# Protein content of untreated human H157 lung cancer cells (1 to 458 of 7331)

H157 is a human non-small cell lung cancer cell line. The cells were grown in culture without treatment, and their whole-cell proteome was measured by label-free data-independent acquisition mass spectrometry. They serve as the baseline for a study of selenium nanoparticle treatment.

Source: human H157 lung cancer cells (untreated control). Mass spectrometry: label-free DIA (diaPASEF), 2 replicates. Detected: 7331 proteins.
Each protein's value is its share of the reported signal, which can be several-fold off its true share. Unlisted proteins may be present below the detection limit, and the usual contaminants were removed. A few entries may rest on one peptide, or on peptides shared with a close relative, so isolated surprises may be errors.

symbol,protein_name,share (%)
GAPDH,Glyceraldehyde-3-phosphate dehydrogenase,0.94
H2AC21,Histone H2A type 2-B,0.8
ACTG1,"Actin, cytoplasmic 2",0.74
ALDH1A1,Aldehyde dehydrogenase 1A1,0.73
ANXA2,Annexin A2,0.63
ENO1,Alpha-enolase,0.61
H4C1,Histone H4,0.6
KRT18,"Keratin, type I cytoskeletal 18",0.58
PKM,Pyruvate kinase PKM,0.58
AKR1C3,Aldo-keto reductase family 1 member C3,0.58
HSP90AB1,Heat shock protein HSP 90-beta,0.56
AKR1B10,Aldo-keto reductase family 1 member B10,0.54
HSPE1,"10 kDa heat shock protein, mitochondrial",0.53
KRT8,"Keratin, type II cytoskeletal 8",0.53
H2AC11,Histone H2A type 1,0.53
TUBB,Tubulin beta chain,0.52
TUBA1C,Tubulin alpha-1C chain,0.51
LDHB,L-lactate dehydrogenase B chain,0.5
HSP90AA1,Heat shock protein HSP 90-alpha,0.49
G6PD,Glucose-6-phosphate 1-dehydrogenase,0.49
LDHA,L-lactate dehydrogenase A chain,0.48
CFL1,Cofilin-1,0.48
NQO1,NAD(P)H dehydrogenase [quinone] 1,0.47
HSPA8,Heat shock cognate 71 kDa protein,0.43
PFN1,Profilin-1,0.42
TXN,Thioredoxin,0.41
TKT,Transketolase,0.4
H2BC12,Histone H2B type 1-K,0.4
HNRNPA2B1,Heterogeneous nuclear ribonucleoproteins A2/B1,0.39
EEF1A1,Elongation factor 1-alpha 1,0.37
TRAP1,"Heat shock protein 75 kDa, mitochondrial",0.35
H1-4,Histone H1.4,0.35
RPS27A,Ubiquitin-ribosomal protein eS31 fusion protein,0.31
AKR1B1,Aldo-keto reductase family 1 member B1,0.31
VIM,Vimentin,0.27
RAB10,Ras-related protein Rab-10,0.27
S100A6,Protein S100-A6,0.26
RPS6,Small ribosomal subunit protein eS6,0.25
RPL23A,Large ribosomal subunit protein uL23,0.25
PRDX4,Peroxiredoxin-4,0.25
SLC25A5,ADP/ATP translocase 2,0.24
SQSTM1,Sequestosome-1,0.24
FLNA,Filamin-A,0.24
RPS9,Small ribosomal subunit protein uS4,0.23
H3-7,Histone H3-7,0.22
TPI1,Triosephosphate isomerase,0.22
RPS8,Small ribosomal subunit protein eS8,0.22
PPIB,Peptidyl-prolyl cis-trans isomerase B,0.21
EEF1G,Elongation factor 1-gamma,0.2
MDH2,"Malate dehydrogenase, mitochondrial",0.2
ALDOA,Fructose-bisphosphate aldolase A,0.2
RPS3,Small ribosomal subunit protein uS3,0.2
YWHAE,14-3-3 protein epsilon,0.2
HNRNPC,Heterogeneous nuclear ribonucleoproteins C1/C2,0.2
EEF2,Elongation factor 2,0.2
RAN,GTP-binding nuclear protein Ran,0.2
HSPA5,Endoplasmic reticulum chaperone BiP,0.19
PRDX6,Peroxiredoxin-6,0.18
PPIA,Peptidyl-prolyl cis-trans isomerase A,0.18
HSPD1,"60 kDa heat shock protein, mitochondrial",0.18
RPL7,Large ribosomal subunit protein uL30,0.18
CALM1,Calmodulin-1,0.18
HSP90B1,Endoplasmin,0.17
ANXA1,Annexin A1,0.17
EEF1D,Elongation factor 1-delta,0.17
NME2,Nucleoside diphosphate kinase B,0.17
NCL,Nucleolin,0.17
ACTN4,Alpha-actinin-4,0.17
ANP32B,Acidic leucine-rich nuclear phosphoprotein 32 family member B,0.16
GPI,Glucose-6-phosphate isomerase,0.16
P4HB,Protein disulfide-isomerase,0.16
RPLP2,Large ribosomal subunit protein P2,0.16
PGD,"6-phosphogluconate dehydrogenase, decarboxylating",0.15
TUBB3,Tubulin beta-3 chain,0.15
PRDX5,"Peroxiredoxin-5, mitochondrial",0.15
RAB7A,Ras-related protein Rab-7a,0.15
RPL4,Large ribosomal subunit protein uL4,0.15
HSPA1A,Heat shock 70 kDa protein 1A,0.15
TGM2,Protein-glutamine gamma-glutamyltransferase 2,0.15
S100A10,Protein S100-A10,0.15
FLNB,Filamin-B,0.14
RPS18,Small ribosomal subunit protein uS13,0.14
HNRNPK,Heterogeneous nuclear ribonucleoprotein K,0.14
GSTP1,Glutathione S-transferase P,0.14
EEF1B2,Elongation factor 1-beta,0.14
PHB1,Prohibitin 1,0.14
PDIA3,Protein disulfide-isomerase A3,0.14
ALDH3A1,"Aldehyde dehydrogenase, dimeric NADP-preferring",0.14
PRDX3,"Thioredoxin-dependent peroxide reductase, mitochondrial",0.14
TPM4,Tropomyosin alpha-4 chain,0.14
COX5B,"Cytochrome c oxidase subunit 5B, mitochondrial",0.13
DDX17,Probable ATP-dependent RNA helicase DDX17,0.13
RPSA,Small ribosomal subunit protein uS2,0.13
RPS12,Small ribosomal subunit protein eS12,0.13
RPL12,Large ribosomal subunit protein uL11,0.13
CCT8,T-complex protein 1 subunit theta,0.13
CLIC1,Chloride intracellular channel protein 1,0.13
PGK1,Phosphoglycerate kinase 1,0.13
KRT7,"Keratin, type II cytoskeletal 7",0.13
RAB11B,Ras-related protein Rab-11B,0.13
LGALS1,Galectin-1,0.13
TUBB4A,Tubulin beta-4A chain,0.13
PHB2,Prohibitin-2,0.12
UCHL1,Ubiquitin carboxyl-terminal hydrolase isozyme L1,0.12
RAB15,Ras-related protein Rab-15,0.12
VCP,Transitional endoplasmic reticulum ATPase,0.12
CYB5B,Cytochrome b5 type B,0.12
PDIA6,Protein disulfide-isomerase A6,0.12
RPLP0,Large ribosomal subunit protein uL10,0.12
AHCY,Adenosylhomocysteinase,0.12
AHNAK2,Protein AHNAK2,0.12
HMOX1,Heme oxygenase 1,0.12
ARF1,ADP-ribosylation factor 1,0.12
EZR,Ezrin,0.12
HNRNPA1,Heterogeneous nuclear ribonucleoprotein A1,0.12
RPS28,Small ribosomal subunit protein eS28,0.12
AGR2,Anterior gradient protein 2 homolog,0.12
RPS15A,Small ribosomal subunit protein uS8,0.12
ERP29,Endoplasmic reticulum resident protein 29,0.12
DBI,Acyl-CoA-binding protein,0.12
ATP5F1B,"ATP synthase F(1) complex subunit beta, mitochondrial",0.12
RPS13,Small ribosomal subunit protein uS15,0.12
RPS25,Small ribosomal subunit protein eS25,0.12
PDLIM1,PDZ and LIM domain protein 1,0.12
RPL7A,Large ribosomal subunit protein eL8,0.12
SLC3A2,Amino acid transporter heavy chain SLC3A2,0.11
PRDX1,Peroxiredoxin-1,0.11
RPS14,Small ribosomal subunit protein uS11,0.11
RPL6,Large ribosomal subunit protein eL6,0.11
PGAM1,Phosphoglycerate mutase 1,0.11
RAB5C,Ras-related protein Rab-5C,0.11
PCBD1,Pterin-4-alpha-carbinolamine dehydratase,0.11
UGDH,UDP-glucose 6-dehydrogenase,0.11
ANXA5,Annexin A5,0.11
STIP1,Stress-induced-phosphoprotein 1,0.11
RPL13,Large ribosomal subunit protein eL13,0.11
RPL14,Large ribosomal subunit protein eL14,0.11
RPS16,Small ribosomal subunit protein uS9,0.11
HINT1,Adenosine 5'-monophosphoramidase HINT1,0.11
CALR,Calreticulin,0.11
PLEC,Plectin,0.11
PSAT1,Phosphoserine aminotransferase,0.11
GNAI3,Guanine nucleotide-binding protein G(i) subunit alpha-3,0.11
ETFB,Electron transfer flavoprotein subunit beta,0.11
RPL27A,Large ribosomal subunit protein uL15,0.11
PEBP1,Phosphatidylethanolamine-binding protein 1,0.11
ATP5F1A,"ATP synthase F(1) complex subunit alpha, mitochondrial",0.1
CTSD,Cathepsin D,0.1
FKBP1A,Peptidyl-prolyl cis-trans isomerase FKBP1A,0.1
NAMPT,Nicotinamide phosphoribosyltransferase,0.1
TXNRD1,"Thioredoxin reductase 1, cytoplasmic",0.1
XXYLT1,Xyloside xylosyltransferase 1,0.1
XRCC6,X-ray repair cross-complementing protein 6,0.1
RPL11,Large ribosomal subunit protein uL5,0.1
RPS11,Small ribosomal subunit protein uS17,0.1
RPS4X,"Small ribosomal subunit protein eS4, X isoform",0.1
PAFAH1B3,Platelet-activating factor acetylhydrolase IB subunit alpha1,0.099
CLTC,Clathrin heavy chain 1,0.099
HSPA9,"Stress-70 protein, mitochondrial",0.098
RPS19,Small ribosomal subunit protein eS19,0.098
SET,Protein SET,0.098
RAC1,Ras-related C3 botulinum toxin substrate 1,0.097
RACK1,Small ribosomal subunit protein RACK1,0.097
VDAC1,Non-selective voltage-gated ion channel VDAC1,0.096
EIF4A1,Eukaryotic initiation factor 4A-I,0.096
KRT19,"Keratin, type I cytoskeletal 19",0.096
FUS,RNA-binding protein FUS,0.096
RPS2,Small ribosomal subunit protein uS5,0.095
IDH1,Isocitrate dehydrogenase [NADP] cytoplasmic,0.095
EIF5A,Eukaryotic translation initiation factor 5A-1,0.095
TPM3,Tropomyosin alpha-3 chain,0.094
HSPB1,Heat shock protein beta-1,0.094
RUVBL1,RuvB-like 1,0.094
TUBA4A,Tubulin alpha-4A chain,0.094
MSN,Moesin,0.094
FASN,Fatty acid synthase,0.093
EPHX1,Epoxide hydrolase 1,0.093
ATIC,Bifunctional purine biosynthesis protein ATIC,0.092
ACLY,ATP-citrate synthase,0.092
C1QBP,"Complement component 1 Q subcomponent-binding protein, mitochondrial",0.092
AHNAK,Neuroblast differentiation-associated protein AHNAK,0.091
HADHB,"Trifunctional enzyme subunit beta, mitochondrial",0.091
YWHAG,14-3-3 protein gamma,0.09
S100A4,Protein S100-A4,0.09
ANXA4,Annexin A4,0.089
CAP1,Adenylyl cyclase-associated protein 1,0.088
CANX,Calnexin,0.088
RPL26L1,Ribosomal protein uL24-like,0.088
UBE2N,Ubiquitin-conjugating enzyme E2 N,0.087
COX4I1,"Cytochrome c oxidase subunit 4 isoform 1, mitochondrial",0.087
RPL27,Large ribosomal subunit protein eL27,0.087
APRT,Adenine phosphoribosyltransferase,0.087
RPL13A,Large ribosomal subunit protein uL13,0.086
ITGB1,Integrin beta-1,0.086
MYH9,Myosin-9,0.085
HNRNPU,Heterogeneous nuclear ribonucleoprotein U,0.085
ARPC4,Actin-related protein 2/3 complex subunit 4,0.085
MVP,Major vault protein,0.084
DDX39B,Spliceosome RNA helicase DDX39B,0.084
RPS7,Small ribosomal subunit protein eS7,0.083
YWHAZ,14-3-3 protein zeta/delta,0.083
CCT3,T-complex protein 1 subunit gamma,0.083
RPL22,Large ribosomal subunit protein eL22,0.082
RPL10A,Large ribosomal subunit protein uL1,0.082
RPLP1,Large ribosomal subunit protein P1,0.082
LMNA,Prelamin-A/C,0.082
SLC1A5,Neutral amino acid transporter B(0),0.081
TRIM28,Transcription intermediary factor 1-beta,0.081
MACROH2A1,Core histone macro-H2A.1,0.081
TPM1,Tropomyosin alpha-1 chain,0.081
GOT2,"Aspartate aminotransferase, mitochondrial",0.081
CPLX2,Complexin-2,0.08
PDIA4,Protein disulfide-isomerase A4,0.08
TUFM,"Elongation factor Tu, mitochondrial",0.08
GDI2,Rab GDP dissociation inhibitor beta,0.08
VDAC2,Non-selective voltage-gated ion channel VDAC2,0.08
MGST1,Microsomal glutathione S-transferase 1,0.08
BLVRB,Flavin reductase (NADPH),0.08
LASP1,LIM and SH3 domain protein 1,0.079
EIF4EBP1,Eukaryotic translation initiation factor 4E-binding protein 1,0.079
YWHAQ,14-3-3 protein theta,0.079
CAPZB,F-actin-capping protein subunit beta,0.079
UBA1,Ubiquitin-like modifier-activating enzyme 1,0.078
HSP90AB2P,Putative heat shock protein HSP 90-beta 2,0.078
RNH1,Ribonuclease inhibitor,0.078
RPL18,Large ribosomal subunit protein eL18,0.078
KYNU,Kynureninase,0.077
RPS5,Small ribosomal subunit protein uS7,0.077
CES1,Liver carboxylesterase 1,0.077
RPS23,Small ribosomal subunit protein uS12,0.076
HNRNPM,Heterogeneous nuclear ribonucleoprotein M,0.075
HNRNPL,Heterogeneous nuclear ribonucleoprotein L,0.075
FABP5,Fatty acid-binding protein 5,0.075
PABPC1,Polyadenylate-binding protein 1,0.075
TALDO1,Transaldolase,0.075
SRSF3,Serine/arginine-rich splicing factor 3,0.075
DPYSL2,Dihydropyrimidinase-related protein 2,0.074
CS,"Citrate synthase, mitochondrial",0.073
NPM1,Nucleophosmin,0.073
PSMA7,Proteasome subunit alpha type-7,0.073
SRSF1,Serine/arginine-rich splicing factor 1,0.073
STOML2,"Stomatin-like protein 2, mitochondrial",0.073
CCT6A,T-complex protein 1 subunit zeta,0.072
UBE2V1,Ubiquitin-conjugating enzyme E2 variant 1,0.071
PRMT1,Protein arginine N-methyltransferase 1,0.071
FBLL1,RNA 2'-O-methyltransferase FBLL1,0.071
CAPZA2,F-actin-capping protein subunit alpha-2,0.071
PLS3,Plastin-3,0.071
RAB1B,Ras-related protein Rab-1B,0.071
KPNB1,Importin subunit beta-1,0.071
MDH1,"Malate dehydrogenase, cytoplasmic",0.07
PARK7,Parkinson disease protein 7,0.07
WDR1,WD repeat-containing protein 1,0.07
GSR,"Glutathione reductase, mitochondrial",0.069
PCBP2,Poly(rC)-binding protein 2,0.069
APMAP,Adipocyte plasma membrane-associated protein,0.069
IARS1,"Isoleucine--tRNA ligase, cytoplasmic",0.069
TCP1,T-complex protein 1 subunit alpha,0.069
AARS1,"Alanine--tRNA ligase, cytoplasmic",0.069
ITGA3,Integrin alpha-3,0.068
PA2G4,Proliferation-associated protein 2G4,0.068
DHX9,ATP-dependent RNA helicase A,0.068
MIF,Macrophage migration inhibitory factor,0.068
HDGF,Hepatoma-derived growth factor,0.068
ANP32A,Acidic leucine-rich nuclear phosphoprotein 32 family member A,0.068
CRIP1,Cysteine-rich protein 1,0.067
PPP2R1A,Serine/threonine-protein phosphatase 2A 65 kDa regulatory subunit A alpha isoform,0.067
RPL15,Large ribosomal subunit protein eL15,0.067
HNRNPD,Heterogeneous nuclear ribonucleoprotein D0,0.067
TXNDC17,Thioredoxin domain-containing protein 17,0.067
RPL35,Large ribosomal subunit protein uL29,0.066
LAMP2,Lysosome-associated membrane glycoprotein 2,0.066
PCBP1,Poly(rC)-binding protein 1,0.066
RAP1B,Ras-related protein Rap-1b,0.066
COX5A,"Cytochrome c oxidase subunit 5A, mitochondrial",0.066
XRCC5,X-ray repair cross-complementing protein 5,0.066
TARS1,"Threonine--tRNA ligase 1, cytoplasmic",0.065
TAGLN2,Transgelin-2,0.064
RPL34,Large ribosomal subunit protein eL34,0.064
CCT4,T-complex protein 1 subunit delta,0.064
GANAB,Neutral alpha-glucosidase AB,0.064
PFKP,"ATP-dependent 6-phosphofructokinase, platelet type",0.064
ASNS,Asparagine synthetase [glutamine-hydrolyzing],0.064
VAT1,Synaptic vesicle membrane protein VAT-1 homolog,0.064
PYGB,"Glycogen phosphorylase, brain form",0.064
PSMA1,Proteasome subunit alpha type-1,0.063
ARHGDIA,Rho GDP-dissociation inhibitor 1,0.063
LAMP1,Lysosome-associated membrane glycoprotein 1,0.063
DDT,D-dopachrome decarboxylase,0.063
NME1,Nucleoside diphosphate kinase A,0.063
RSL1D1,Ribosomal L1 domain-containing protein 1,0.063
CALU,Calumenin,0.063
HNRNPAB,Heterogeneous nuclear ribonucleoprotein A/B,0.063
IQGAP1,Ras GTPase-activating-like protein IQGAP1,0.063
RPL31,Large ribosomal subunit protein eL31,0.062
RPL17,Large ribosomal subunit protein uL22,0.062
UBE2D3,Ubiquitin-conjugating enzyme E2 D3,0.062
SOD1,Superoxide dismutase [Cu-Zn],0.062
RAB2A,Ras-related protein Rab-2A,0.062
RPL24,Large ribosomal subunit protein eL24,0.061
AKR1C2,Aldo-keto reductase family 1 member C2,0.061
RPL30,Large ribosomal subunit protein eL30,0.061
ALDH2,"Aldehyde dehydrogenase, mitochondrial",0.061
PGRMC1,Membrane-associated progesterone receptor component 1,0.06
NUTF2,Nuclear transport factor 2,0.06
CD63,CD63 antigen,0.06
RBBP7,Histone-binding protein RBBP7,0.06
HSPA4,Heat shock 70 kDa protein 4,0.06
LRPPRC,"Leucine-rich PPR motif-containing protein, mitochondrial",0.06
PPA2,"Inorganic pyrophosphatase 2, mitochondrial",0.06
ACTG2,"Actin, gamma-enteric smooth muscle",0.059
RPN1,Dolichyl-diphosphooligosaccharide--protein glycosyltransferase subunit 1,0.059
SNRPD3,Small nuclear ribonucleoprotein Sm D3,0.059
RUVBL2,RuvB-like 2,0.059
YBX1,Y-box-binding protein 1,0.059
FKBP3,Peptidyl-prolyl cis-trans isomerase FKBP3,0.059
SAR1B,Small COPII coat GTPase SAR1B,0.059
MRPL12,Large ribosomal subunit protein bL12m,0.059
RPS21,Small ribosomal subunit protein eS21,0.058
ATP2A2,Sarcoplasmic/endoplasmic reticulum calcium ATPase 2,0.058
ACTR2,Actin-related protein 2,0.058
TOMM40,Mitochondrial import receptor subunit TOM40 homolog,0.058
YWHAB,14-3-3 protein beta/alpha,0.058
DDOST,Dolichyl-diphosphooligosaccharide--protein glycosyltransferase 48 kDa subunit,0.058
CSTB,Cystatin-B,0.058
PGLS,6-phosphogluconolactonase,0.058
HNRNPDL,Heterogeneous nuclear ribonucleoprotein D-like,0.058
ACTN1,Alpha-actinin-1,0.058
ILF3,Interleukin enhancer-binding factor 3,0.058
U2AF2,Splicing factor U2AF 65 kDa subunit,0.058
HNRNPH1,Heterogeneous nuclear ribonucleoprotein H,0.057
TMEM97,Sigma intracellular receptor 2,0.057
PGK2,Phosphoglycerate kinase 2,0.057
RAB35,Ras-related protein Rab-35,0.057
ATP1B1,Sodium/potassium-transporting ATPase subunit beta-1,0.057
MYOF,Myoferlin,0.057
EBP,"3-beta-hydroxysteroid-Delta(8),Delta(7)-isomerase",0.057
RPL38,Large ribosomal subunit protein eL38,0.057
RPL35A,Large ribosomal subunit protein eL33,0.057
PSMA4,Proteasome subunit alpha type-4,0.056
HADHA,"Trifunctional enzyme subunit alpha, mitochondrial",0.056
SLC25A4,ADP/ATP translocase 1,0.056
ETFA,"Electron transfer flavoprotein subunit alpha, mitochondrial",0.056
DLST,"Dihydrolipoyllysine-residue succinyltransferase component of 2-oxoglutarate dehydrogenase complex, mitochondrial",0.056
LRRC59,Leucine-rich repeat-containing protein 59,0.056
HNRNPR,Heterogeneous nuclear ribonucleoprotein R,0.056
YBX3,Y-box-binding protein 3,0.055
RPL36,Large ribosomal subunit protein eL36,0.055
UBE2I,SUMO-conjugating enzyme UBC9,0.055
PRKCSH,Glucosidase 2 subunit beta,0.055
SRSF7,Serine/arginine-rich splicing factor 7,0.055
MYL6,Myosin light polypeptide 6,0.055
EIF2S1,Eukaryotic translation initiation factor 2 subunit 1,0.055
SRM,Spermidine synthase,0.055
RAB6A,Ras-related protein Rab-6A,0.055
CCT2,T-complex protein 1 subunit beta,0.055
UGP2,UTP--glucose-1-phosphate uridylyltransferase,0.055
CNPY2,Protein canopy homolog 2,0.055
VPS35,Vacuolar protein sorting-associated protein 35,0.055
CBR1,Carbonyl reductase [NADPH] 1,0.054
PSMC3,26S proteasome regulatory subunit 6A,0.054
GCLC,Glutamate--cysteine ligase catalytic subunit,0.054
GSTO1,Glutathione S-transferase omega-1,0.054
PHGDH,D-3-phosphoglycerate dehydrogenase,0.054
PSMB7,Proteasome subunit beta type-7,0.054
GNB2,Guanine nucleotide-binding protein G(I)/G(S)/G(T) subunit beta-2,0.054
FKBP2,Peptidyl-prolyl cis-trans isomerase FKBP2,0.054
S100P,Protein S100-P,0.053
MAP1B,Microtubule-associated protein 1B,0.053
RPS10,Small ribosomal subunit protein eS10,0.053
MT-CO2,Cytochrome c oxidase subunit 2,0.053
BOLA2,BolA-like protein 2,0.053
NAP1L1,Nucleosome assembly protein 1-like 1,0.053
GLRX3,Glutaredoxin-3,0.053
HKDC1,Hexokinase HKDC1,0.052
CCT7,T-complex protein 1 subunit eta,0.052
SPTBN1,"Spectrin beta chain, non-erythrocytic 1",0.052
CAST,Calpastatin,0.052
RPS20,Small ribosomal subunit protein uS10,0.052
SYNGR2,Synaptogyrin-2,0.052
RPS26,Small ribosomal subunit protein eS26,0.052
HMGB1,High mobility group protein B1,0.052
NARS1,"Asparagine--tRNA ligase, cytoplasmic",0.052
LMAN2,Vesicular integral-membrane protein VIP36,0.052
FAU,Ubiquitin-like FUBI-ribosomal protein eS30 fusion protein,0.052
EHD1,EH domain-containing protein 1,0.052
GLS,"Glutaminase kidney isoform, mitochondrial",0.052
EPRS1,Bifunctional glutamate/proline--tRNA ligase,0.051
DSTN,Destrin,0.051
ARL1,ADP-ribosylation factor-like protein 1,0.051
RPS3A,Small ribosomal subunit protein eS1,0.051
RPS24,Small ribosomal subunit protein eS24,0.051
COTL1,Coactosin-like protein,0.051
CAPZA1,F-actin-capping protein subunit alpha-1,0.05
NONO,Non-POU domain-containing octamer-binding protein,0.05
IMMT,MICOS complex subunit MIC60,0.05
FSCN1,Fascin,0.05
H1-5,Histone H1.5,0.05
CTTN,Src substrate cortactin,0.05
FDPS,Farnesyl pyrophosphate synthase,0.049
RPL3,Large ribosomal subunit protein uL3,0.049
PTMS,Parathymosin,0.049
DDX21,Nucleolar RNA helicase 2,0.049
CSE1L,Exportin-2,0.049
UBQLN1,Ubiquilin-1,0.049
SNRPD2,Small nuclear ribonucleoprotein Sm D2,0.049
EIF4H,Eukaryotic translation initiation factor 4H,0.049
PSMC2,26S proteasome regulatory subunit 7,0.048
RCN1,Reticulocalbin-1,0.048
TUBB4B,Tubulin beta-4B chain,0.048
DDX1,ATP-dependent RNA helicase DDX1,0.048
GARS1,Glycine--tRNA ligase,0.048
SERPINH1,Serpin H1,0.048
SRSF2,Serine/arginine-rich splicing factor 2,0.048
ACP1,Low molecular weight phosphotyrosine protein phosphatase,0.048
CAPNS1,Calpain small subunit 1,0.048
ALDH3A2,Aldehyde dehydrogenase family 3 member A2,0.048
U2AF1,Splicing factor U2AF 35 kDa subunit,0.048
ERH,Enhancer of rudimentary homolog,0.048
VCL,Vinculin,0.048
SPTAN1,"Spectrin alpha chain, non-erythrocytic 1",0.047
SND1,Staphylococcal nuclease domain-containing protein 1,0.047
OLA1,Obg-like ATPase 1,0.047
RPL5,Large ribosomal subunit protein uL18,0.047
NOP2,28S rRNA (cytosine(4447)-C(5))-methyltransferase,0.047
PON2,Serum paraoxonase/arylesterase 2,0.047
SUB1,Activated RNA polymerase II transcriptional coactivator p15,0.047
UQCRC2,"Cytochrome b-c1 complex subunit 2, mitochondrial",0.047
COX7A2,"Cytochrome c oxidase subunit 7A2, mitochondrial",0.047
EIF3C,Eukaryotic translation initiation factor 3 subunit C,0.047
NANS,N-acetylneuraminate-9-phosphate synthase,0.046
PLD3,5'-3' exonuclease PLD3,0.046
PSMA6,Proteasome subunit alpha type-6,0.046
SNRNP70,U1 small nuclear ribonucleoprotein 70 kDa,0.046
MYL12B,Myosin regulatory light chain 12B,0.046
COPA,Coatomer subunit alpha,0.046
S100A11,Protein S100-A11,0.046
SRSF6,Serine/arginine-rich splicing factor 6,0.046
DDX3X,ATP-dependent RNA helicase DDX3X,0.045
CD44,CD44 antigen,0.045
IL18,Interleukin-18,0.045
SLC7A5,Large neutral amino acids transporter small subunit 1,0.045
POR,NADPH--cytochrome P450 reductase,0.045
FDXR,"NADPH:adrenodoxin oxidoreductase, mitochondrial",0.045
AHSA1,Activator of 90 kDa heat shock protein ATPase homolog 1,0.045
APEX1,DNA repair nuclease/redox regulator APEX1,0.045
RPL23,Large ribosomal subunit protein uL14,0.045
MAP4,Microtubule-associated protein 4,0.045
EIF3F,Eukaryotic translation initiation factor 3 subunit F,0.045
KARS1,Lysine--tRNA ligase,0.044
ACTR3,Actin-related protein 3,0.044
LTA4H,Leukotriene A-4 hydrolase,0.044
ARF4,ADP-ribosylation factor 4,0.044
NUDC,Nuclear migration protein nudC,0.044
MTHFD1,"C-1-tetrahydrofolate synthase, cytoplasmic",0.044
RAB18,Ras-related protein Rab-18,0.044
DYNLRB1,Dynein light chain roadblock-type 1,0.044
SYNCRIP,Heterogeneous nuclear ribonucleoprotein Q,0.044

Besides glycolytic enzymes, histones, cytoskeletal proteins and chaperones, the most abundant proteins include several classic NRF2 antioxidant-response targets: AKR1C3, AKR1B10, NQO1, G6PD, thioredoxin and transketolase. Keratins 8 and 18 are also prominent, which fits the epithelial origin of the line.